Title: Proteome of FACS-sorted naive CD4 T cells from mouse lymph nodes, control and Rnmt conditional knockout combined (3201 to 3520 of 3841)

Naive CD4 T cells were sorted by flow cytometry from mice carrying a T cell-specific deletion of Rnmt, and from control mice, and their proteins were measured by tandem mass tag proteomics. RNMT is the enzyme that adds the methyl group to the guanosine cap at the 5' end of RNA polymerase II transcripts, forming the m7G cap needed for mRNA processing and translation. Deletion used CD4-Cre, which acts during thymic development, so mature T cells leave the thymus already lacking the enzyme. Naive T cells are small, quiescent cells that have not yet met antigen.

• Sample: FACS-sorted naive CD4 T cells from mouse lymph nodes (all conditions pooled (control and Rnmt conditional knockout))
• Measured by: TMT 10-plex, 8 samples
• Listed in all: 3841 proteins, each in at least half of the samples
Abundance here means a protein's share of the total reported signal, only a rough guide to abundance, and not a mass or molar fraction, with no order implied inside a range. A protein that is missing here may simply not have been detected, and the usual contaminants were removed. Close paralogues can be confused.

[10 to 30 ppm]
gene	description
Acd	Adrenocortical dysplasia protein
Acot8	Acyl-coenzyme A thioesterase 8
Acox3	Peroxisomal acyl-coenzyme A oxidase 3
Actr5	Actin-related protein 5
Acvrl1	Activin receptor type-1-like
Adat1	tRNA-specific adenosine deaminase 1
Agpat1	1-acyl-sn-glycerol-3-phosphate acyltransferase alpha
Ahdc1	Transcription factor Gibbin
Akip1	A-kinase-interacting protein 1
Aldh1l1	Cytosolic 10-formyltetrahydrofolate dehydrogenase
Aldoc	Fructose-bisphosphate aldolase C
Anapc1	Anaphase-promoting complex subunit 1
Ano6	Anoctamin-6
Armc1	Armadillo repeat-containing protein 1
Atg4b	Cysteine protease ATG4B
Atg5	Autophagy protein 5
Azi2	5-azacytidine-induced protein 2
Bahd1	Bromo adjacent homology domain-containing 1 protein
Bcas3	BCAS3 microtubule associated cell migration factor
Bcor	BCL-6 corepressor
Bola2	BolA-like protein 2
Borcs6	BLOC-1-related complex subunit 6
C2cd2l	Phospholipid transfer protein C2CD2L
Calcoco1	Calcium-binding and coiled-coil domain-containing protein 1
Casp2	Caspase-2
Cbr4	3-oxoacyl-[acyl-carrier-protein] reductase
Cbx4	E3 SUMO-protein ligase CBX4
Ccdc167	Coiled-coil domain-containing protein 167
Ccdc59	Thyroid transcription factor 1-associated protein 26
Ccz1	Vacuolar fusion protein CCZ1 homolog
Cd28	T-cell-specific surface glycoprotein CD28
Cd84	SLAM family member 5
Cdc123	Translation initiation factor eIF2 assembly protein
Cdk19/Cdk8	Cyclin-dependent kinase 19
Cdk6	Cyclin-dependent kinase 6
Cdkal1	Threonylcarbamoyladenosine tRNA methylthiotransferase
Cep152	Centrosomal protein of 152 kDa
Cep170	Centrosomal protein of 170 kDa
Cep97	Centrosomal protein of 97 kDa
Chd7	Chromodomain-helicase-DNA-binding protein 7
Chid1	Chitinase domain-containing protein 1
Cir1	Corepressor interacting with RBPJ 1
Clasrp	CLK4-associating serine/arginine rich protein
Clcn7	H(+)/Cl(-) exchange transporter 7
Cnot9	CCR4-NOT transcription complex subunit 9
Cog4	Conserved oligomeric Golgi complex subunit 4
Cog5	Conserved oligomeric Golgi complex subunit 5
Csnk1e	Casein kinase I isoform epsilon
Cyb5r1	NADH-cytochrome b5 reductase 1
Daam1	Disheveled-associated activator of morphogenesis 1
Dap3	Small ribosomal subunit protein mS29
Dcaf7	DDB1- and CUL4-associated factor 7
Dcakd	Dephospho-CoA kinase domain-containing protein
Derl2	Derlin-2
Dgat1	Diacylglycerol O-acyltransferase 1
Dgcr8	Microprocessor complex subunit DGCR8
Dlg1/Dlg2	Disks large homolog 1
Dlg3	Disks large homolog 3
Dnaaf5	Dynein axonemal assembly factor 5
Dnajb4	DnaJ homolog subfamily B member 4
Dph7	Diphthine methyltransferase
Dpp8	Dipeptidyl peptidase 8
Drosha	Ribonuclease 3
Dstn	Destrin
Dvl2	Segment polarity protein dishevelled homolog DVL-2
Dync1li1	Cytoplasmic dynein 1 light intermediate chain 1
Dync1li2	Cytoplasmic dynein 1 light intermediate chain 2
Eapp	E2F-associated phosphoprotein
Ech1	Delta(3,5)-Delta(2,4)-dienoyl-CoA isomerase, mitochondrial
Ehbp1l1	EH domain-binding protein 1-like protein 1
Elf1	ETS-related transcription factor Elf-1
Elf2	ETS-related transcription factor Elf-2
Emc3	ER membrane protein complex subunit 3
Enpp4	Bis(5'-adenosyl)-triphosphatase enpp4
Erbin	Erbin
Ercc3	General transcription and DNA repair factor IIH helicase/translocase subunit XPB
Ergic3	Endoplasmic reticulum-Golgi intermediate compartment protein 3
Erlec1	Endoplasmic reticulum lectin 1
Esf1	ESF1 homolog
Ess2	Splicing factor ESS-2 homolog
Exoc6	Exocyst complex component 6
Fam177a1	Protein FAM177A1
Fbxl20	F-box/LRR-repeat protein 20
Fcsk	L-fucose kinase
Fech	Ferrochelatase, mitochondrial
Foxo1	Forkhead box protein O1
Gale	UDP-glucose 4-epimerase
Gata3	Trans-acting T-cell-specific transcription factor GATA-3
Gcc1	GRIP and coiled-coil domain-containing protein 1
Gclc	Glutamate--cysteine ligase catalytic subunit
Gclm	Glutamate--cysteine ligase regulatory subunit
Get3	ATPase GET3
Gga3	ADP-ribosylation factor-binding protein GGA3
Gipc1	PDZ domain-containing protein GIPC1
Glb1	Beta-galactosidase
Gnl3l	Guanine nucleotide-binding protein-like 3-like protein
Gpatch4	G patch domain-containing protein 4
Gpn1	GPN-loop GTPase 1
Gse1	Genetic suppressor element 1
Gsk3a	Glycogen synthase kinase-3 alpha
Gtf2e1	General transcription factor IIE subunit 1
Gtf2h2	General transcription factor IIH subunit 2
Gtpbp2	GTP-binding protein 2
Gtpbp3	5-taurinomethyluridine-[tRNA] synthase subunit GTPB3, mitochondrial
H1-4	Histone H1.4
Hacl1	2-hydroxyacyl-CoA lyase 1
Hbs1l	HBS1-like protein
Hdac10	Polyamine deacetylase HDAC10
Hdac4	Histone deacetylase 4
Hdhd2	Haloacid dehalogenase-like hydrolase domain-containing protein 2
Hells	Lymphocyte-specific helicase
Hif1an	Hypoxia-inducible factor 1-alpha inhibitor
Hras/Nras	GTPase HRas
Hspa4l	Heat shock 70 kDa protein 4L
Hyls1	Centriolar and ciliogenesis-associated protein HYLS1
Il6st	Interleukin-6 receptor subunit beta
Ints14	Integrator complex subunit 14
Irak1	Interleukin-1 receptor-associated kinase 1
Irf2bp2	Interferon regulatory factor 2-binding protein 2
Irf4	Interferon regulatory factor 4
Itch	E3 ubiquitin-protein ligase Itchy
Jup	Junction plakoglobin
Kansl1	KAT8 regulatory NSL complex subunit 1
Kdm1a	Lysine-specific histone demethylase 1A
Kdm3a	Lysine-specific demethylase 3A
Kdm4a	Lysine-specific demethylase 4A
Kdm5c	Lysine-specific demethylase 5C
Khdc4	KH homology domain-containing protein 4
Khdrbs1/Khdrbs2	KH domain-containing, RNA-binding, signal transduction-associated protein 1
Klhl6	Kelch-like protein 6
Krit1	Krev interaction trapped protein 1
L3mbtl3	Lethal(3)malignant brain tumor-like protein 3
Lancl2	LanC-like protein 2
Lars2	Probable leucine--tRNA ligase, mitochondrial
Lgmn	Legumain
Lmbrd1	Lysosomal cobalamin transport escort protein LMBD1
Lrif1	Ligand-dependent nuclear receptor-interacting factor 1
Lsm1	U6 snRNA-associated Sm-like protein LSm1
Lyst	Lysosomal-trafficking regulator
Lztfl1	Leucine zipper transcription factor-like protein 1
Mad2l1	Mitotic spindle assembly checkpoint protein MAD2A
Malt1	Mucosa-associated lymphoid tissue lymphoma translocation protein 1 homolog
Map2k3	Dual specificity mitogen-activated protein kinase kinase 3
Map3k1	Mitogen-activated protein kinase kinase kinase 1
Mapk7	Mitogen-activated protein kinase 7
Mapkapk3	MAP kinase-activated protein kinase 3
Mapre2	Microtubule-associated protein RP/EB family member 2
Mast2	Microtubule-associated serine/threonine-protein kinase 2
Med13	Mediator of RNA polymerase II transcription subunit 13
Med23	Mediator of RNA polymerase II transcription subunit 23
Mfn1	Mitofusin-1
Mindy2	Ubiquitin carboxyl-terminal hydrolase MINDY-2
Mink1	Misshapen-like kinase 1
Mipep	Mitochondrial intermediate peptidase
Mkln1	Muskelin
Mknk1	MAP kinase-interacting serine/threonine-protein kinase 1
Mlycd	Malonyl-CoA decarboxylase, mitochondrial
Mms19	MMS19 nucleotide excision repair protein homolog
Morf4l1	Mortality factor 4-like protein 1
Mpg	DNA-3-methyladenine glycosylase
Mphosph8	M-phase phosphoprotein 8
Mrm1	rRNA methyltransferase 1, mitochondrial
Mrpl4	Large ribosomal subunit protein uL4m
Mrps22	Small ribosomal subunit protein mS22
Mrps34	Small ribosomal subunit protein mS34
Mtch1	Mitochondrial carrier homolog 1
Mterf2	Transcription termination factor 2, mitochondrial
Mtif3	Translation initiation factor IF-3, mitochondrial
Myl3/Myl1	Myosin light chain 3
Nagpa	N-acetylglucosamine-1-phosphodiester alpha-N-acetylglucosaminidase
Nanp	N-acylneuraminate-9-phosphatase
Nedd1	Protein NEDD1
Nhlrc2	NHL repeat-containing protein 2
Nhp2	H/ACA ribonucleoprotein complex subunit 2
Nlrc5	Protein NLRC5
Noa1	Nitric oxide-associated protein 1
Nol11	Nucleolar protein 11
Nt5e	5'-nucleotidase
Ntaq1	Protein N-terminal glutamine amidohydrolase
Ntpcr	Cancer-related nucleoside-triphosphatase homolog
Nudcd2	NudC domain-containing protein 2
Nudt16l1	Tudor-interacting repair regulator protein
Nup43	Nucleoporin Nup43
Oasl1	2'-5'-oligoadenylate synthase-like protein 1
Ormdl1/Ormdl2	ORM1-like protein 1
Oxr1	Oxidation resistance protein 1
Pan2	PAN2-PAN3 deadenylation complex catalytic subunit Pan2
Paox	Peroxisomal N(1)-acetyl-spermine/spermidine oxidase
Patl1	Protein PAT1 homolog 1
Pdcd7	Programmed cell death protein 7
Pdp1	[Pyruvate dehydrogenase [acetyl-transferring]]-phosphatase 1, mitochondrial
Pdxdc1	Pyridoxal-dependent decarboxylase domain-containing protein 1
Pebp1	Phosphatidylethanolamine-binding protein 1
Pef1	Peflin
Pelo	Protein pelota homolog
Pex6	Peroxisomal ATPase PEX6
Phf20l1	PHD finger protein 20-like protein 1
Phyh	Phytanoyl-CoA dioxygenase, peroxisomal
Phykpl	5-phosphohydroxy-L-lysine phospho-lyase
Pik3c3	Phosphatidylinositol 3-kinase catalytic subunit type 3
Plcl2	Inactive phospholipase C-like protein 2
Plekha1	Pleckstrin homology domain-containing family A member 1
Poc1b	POC1 centriolar protein homolog B
Poc5	Centrosomal protein POC5
Pold2	DNA polymerase delta subunit 2
Poll	DNA polymerase lambda
Ppcs	Phosphopantothenate--cysteine ligase
Ppil2	RING-type E3 ubiquitin-protein ligase PPIL2
Ppp4r1	Serine/threonine-protein phosphatase 4 regulatory subunit 1
Prkar2a	cAMP-dependent protein kinase type II-alpha regulatory subunit
Prkch	Protein kinase C eta type
Psmb5	Proteasome subunit beta type-5
Psmg2	Proteasome assembly chaperone 2
Ptcd1	Pentatricopeptide repeat-containing protein 1, mitochondrial
Q3TQI7	Splicing factor C9orf78 homolog
Q8BGC1	UPF0489 protein C5orf22 homolog
Q8VE95	UPF0598 protein C8orf82 homolog
R3hcc1	R3H and coiled-coil domain-containing protein 1
R3hdm4	R3H domain-containing protein 4
Rabif	Guanine nucleotide exchange factor MSS4
Rad54l2	Helicase ARIP4
Rb1cc1	RB1-inducible coiled-coil protein 1
Rce1	CAAX prenyl protease 2
Rcor1	REST corepressor 1
Relch	RAB11-binding protein RELCH
Rfx1	MHC class II regulatory factor RFX1
Rgl2	Ral guanine nucleotide dissociation stimulator-like 2
Rhot2	Mitochondrial Rho GTPase 2
Riok1	Serine/threonine-protein kinase RIO1
Rlim	E3 ubiquitin-protein ligase RLIM
Rmdn3	Regulator of microtubule dynamics protein 3
Rnf14	E3 ubiquitin-protein ligase RNF14
Rnf170	E3 ubiquitin-protein ligase RNF170
Rrm2b	Ribonucleoside-diphosphate reductase subunit M2 B
Rtel1	Regulator of telomere elongation helicase 1
Scai	Protein SCAI
Scml4	Sex comb on midleg-like protein 4
Scrib	Protein scribble homolog
Sec11c	Signal peptidase complex catalytic subunit SEC11C
Sephs2	Selenide, water dikinase 2
Sepsecs	O-phosphoseryl-tRNA(Sec) selenium transferase
Serinc3	Serine incorporator 3
Sesn3	Sestrin-3
Sgf29	SAGA-associated factor 29
Sgta	Small glutamine-rich tetratricopeptide repeat-containing protein alpha
Shpk	Sedoheptulokinase
Sipa1l1	Signal-induced proliferation-associated 1-like protein 1
Sirt1	NAD-dependent protein deacetylase sirtuin-1
Slain2	SLAIN motif-containing protein 2
Slc4a2	Anion exchange protein 2
Smap1	Stromal membrane-associated protein 1
Snrnp35	U11/U12 small nuclear ribonucleoprotein 35 kDa protein
Snrpf	Small nuclear ribonucleoprotein F
Sorbs1	Sorbin and SH3 domain-containing protein 1
Sp2	Transcription factor Sp2
Sqstm1	Sequestosome-1
Ssh1	Protein phosphatase Slingshot homolog 1
Ssh2	Protein phosphatase Slingshot homolog 2
Stx16	Syntaxin-16
Sumf2	Inactive C-alpha-formylglycine-generating enzyme 2
Synrg	Synergin gamma
Sytl1	Synaptotagmin-like protein 1
Szt2	KICSTOR complex protein SZT2
Tada3	Transcriptional adapter 3
Tanc1	Protein TANC1
Tatdn1	Deoxyribonuclease TATDN1
Tax1bp1	Tax1-binding protein 1 homolog
Tgs1	Trimethylguanosine synthase
Thbs1	Thrombospondin-1
Tmem201	Transmembrane protein 201
Tmem71	Transmembrane protein 71
Tmem9b	Transmembrane protein 9B
Tmf1	TATA element modulatory factor
Tnfaip8	Tumor necrosis factor alpha-induced protein 8
Tnfrsf26	Tumor necrosis factor receptor superfamily member 26
Tomm40l	Mitochondrial import receptor subunit TOM40B
Trim24	Transcription intermediary factor 1-alpha
Trim27	Zinc finger protein RFP
Trir	Telomerase RNA component interacting RNase
Trmt1l	tRNA (guanine(27)-N(2))-dimethyltransferase
Trub2	Pseudouridylate synthase TRUB2, mitochondrial
Tsc1	Hamartin
Tsc2	Tuberin
Tspan13	Tetraspanin-13
Tsr3	18S rRNA aminocarboxypropyltransferase
Ttc5	Tetratricopeptide repeat protein 5
Tusc3	Dolichyl-diphosphooligosaccharide--protein glycosyltransferase subunit TUSC3
Txk	Tyrosine-protein kinase TXK
Txlng	Gamma-taxilin
Txndc5	Thioredoxin domain-containing protein 5
Ubac1	Ubiquitin-associated domain-containing protein 1
Ube2g1	Ubiquitin-conjugating enzyme E2 G1
Ubp1	Upstream-binding protein 1
Uck2	Uridine-cytidine kinase 2
Usp15	Ubiquitin carboxyl-terminal hydrolase 15
Utp4	U3 small nucleolar RNA-associated protein 4 homolog
Uvssa	UV-stimulated scaffold protein A
Vac14	Protein VAC14 homolog
Vps26c	Vacuolar protein sorting-associated protein 26C
Wasl	Actin nucleation-promoting factor WASL
Wdr13	WD repeat-containing protein 13
Wdr3	WD repeat-containing protein 3
Wls	Protein wntless homolog
Xpo6	Exportin-6
Xrcc4	DNA repair protein XRCC4
Yme1l1	ATP-dependent zinc metalloprotease YME1L1
Zc3h10	Zinc finger CCCH domain-containing protein 10
Zcchc17	Zinc finger CCHC domain-containing protein 17
Zcrb1	Zinc finger CCHC-type and RNA-binding motif-containing protein 1
Zfp36l2	mRNA decay activator protein ZFP36L2
Zfyve1	Zinc finger FYVE domain-containing protein 1
Zfyve19	Abscission/NoCut checkpoint regulator
Zfyve26	Zinc finger FYVE domain-containing protein 26
Znf106	Zinc finger protein 106
Znf526	Zinc finger protein 526
Znf622	Cytoplasmic 60S subunit biogenesis factor ZNF622
Znf830	Zinc finger protein 830
Znf865	Zinc finger protein 865
Zyg11b	Protein zyg-11 homolog B
Zyx	Zyxin